Uqcc4 – Ubiquinol-cytochrome c reductase complex assembly factor 4, Mus musculus

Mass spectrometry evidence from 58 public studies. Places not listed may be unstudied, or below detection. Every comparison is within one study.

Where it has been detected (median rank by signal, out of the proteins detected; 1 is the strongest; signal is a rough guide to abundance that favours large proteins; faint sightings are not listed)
pancreatic cancer cells	no. 2200 of 7100 (1 study)
right ventricle	no. 2000 of 5000 (2 studies, 1100 to 2900)
brown adipose tissue	no. 2300 of 6100 (3 studies, 1800 to 4500)
hepatoma cells	no. 2800 of 8600 (1 study)
quadriceps muscle	no. 2100 of 4000 (1 study)
heart infarct border zone	no. 1800 of 2900 (1 study)
NIH-3T3 cells	no. 2500 of 5700 (1 study)
heart	no. 2700 of 4900 (9 studies, middle half 2300 to 3100)
left ventricle	no. 2800 of 4900 (3 studies, 1000 to 2800)
liver	no. 3000 of 5500 (10 studies, middle half 2700 to 3500)
intestinal epithelial cells	no. 3400 of 7300 (1 study)
hematopoietic progenitor cells	no. 3300 of 6600 (1 study)
embryonic fibroblasts	no. 3300 of 6400 (3 studies, 820 to 5300)
skeletal muscle	no. 3200 of 5200 (4 studies, 2200 to 4600)
brain	no. 4000 of 7900 (2 studies, 3900 to 4000)
Hepa 1-6 cells	no. 4100 of 7800 (1 study)
spinal cord stem cell cultures	no. 4100 of 7700 (1 study)
immortalized bone marrow-derived macrophages	no. 3300 of 4900 (1 study)
colon epithelium (Mus musculus with Citrobacter rodentium)	no. 3800 of 6300 (1 study)
left atrium	no. 3600 of 5500 (1 study)
cytotoxic T cells	no. 3900 of 6000 (1 study)
kidney tubules	no. 4100 of 6600 (1 study)
right atrium	no. 3800 of 5500 (1 study)
hypothalamus	no. 4300 of 6700 (4 studies, 3800 to 4500)
diaphragm	no. 4100 of 6100 (1 study)
CD8 T cells	no. 4300 of 6900 (3 studies, 2300 to 4400)
gonadal white adipocytes	no. 4700 of 7600 (1 study)
BV-2 cells	no. 5000 of 8100 (1 study)
cerebellum	no. 4700 of 7000 (2 studies, 4500 to 4900)
kidney	no. 4900 of 7400 (3 studies, 460 to 4900)
cerebral cortex	no. 5700 of 8600 (1 study)
colon	no. 6000 of 9400 (2 studies, 5000 to 7000)
kidney glomerulus	no. 5900 of 8800 (1 study)

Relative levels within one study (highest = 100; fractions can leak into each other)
fractions of 4T1 cells: motile vesicles 100, blebbisomes 77, 2800 g pellet 35, large extracellular vesicles 11, down to small extracellular vesicles 1

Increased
C2C12 mouse myoblast cells; Zbed6 knockout vs wild type: 1.8-fold
mouse embryonic fibroblasts and early iPSC colonies during reprogramming with Yamanaka factors; CYLD-deficient vs wild-type, day 3 of reprogramming: 1.6-fold (n=3)
mouse embryonic fibroblasts and early iPSC colonies during reprogramming with Yamanaka factors; CYLD-deficient vs wild-type, day 4 of reprogramming: 1.5-fold (n=3)
subcutaneous white adipose tissue of male C57BL/6J mice; cold (5 °C) vs thermoneutral (30 °C), 3 weeks: 3.4-fold (n=5)

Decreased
mouse embryonic fibroblasts and early iPSC colonies during reprogramming with Yamanaka factors; day 3 vs day 0 of reprogramming, wild-type: 2.4-fold (n=3)
heart tissue of mice; heterozygous Chchd10 mutant knock-in vs wild type: 1.8-fold (n=4)
liver of mice; Suox knockout vs wild type: 1.7-fold (n=5)
mouse MBEC4 brain microvascular endothelial cells; low arginine vs normal arginine medium, both with GCN2iB: 1.6-fold (n=3)
CD11b-positive microglia isolated from cerebrum of mice; APP NL-G-F knock-in vs wild type, 12 months old: 1.9-fold (n=3)
primary hepatocytes isolated from liver of adult male C57BL/6NTac mice and 2D-cultured vs liver of adult male C57BL/6NTac mice; 24 h 2D culture of primary hepatocytes vs whole liver: quantified only in Liver (n=8)

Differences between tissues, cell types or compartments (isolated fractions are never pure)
extracellular vesicles from mouse 4T1 breast cancer cells; MoVes vs small EVs: 81-fold higher (n=3)
extracellular vesicles from mouse 4T1 breast cancer cells; MoVes vs large EVs: 7.3-fold higher (n=3)
heart tissue of mice; left atrium vs left ventricle: 1.7-fold lower (n=3)
mouse neural stem cells; nucleus vs whole cell input: 2.6-fold lower (n=4)
heart tissue of mice; right atrium vs right ventricle: 2.1-fold lower (n=3)